Title: Oryza sativa DAPF Diaminopimelate epimerase, chloroplastic

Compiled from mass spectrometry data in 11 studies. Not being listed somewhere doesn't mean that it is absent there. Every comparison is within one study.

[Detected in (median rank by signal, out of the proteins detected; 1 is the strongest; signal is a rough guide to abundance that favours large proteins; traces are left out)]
  seed [no. 840 of 6000 (1 study)]
  cultured cells [no. 490 of 1900 (1 study)]
  leaf [no. 1000 of 6200 (7 studies, 530 to 2400)]
  shoot (Oryza sativa with Rhizoctonia solani) [no. 1100 of 4300 (1 study)]
  shoot [no. 1100 of 4300 (1 study)]
  seedling [no. 1200 of 4200 (1 study)]
  leaf (Oryza sativa with Magnaporthe oryzae) [no. 950 of 2300 (1 study)]
  anther [no. 1300 of 2000 (1 study)]

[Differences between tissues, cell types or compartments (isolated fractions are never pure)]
  seed vs leaf [Oryza sativa]: 1.5× higher (n=3)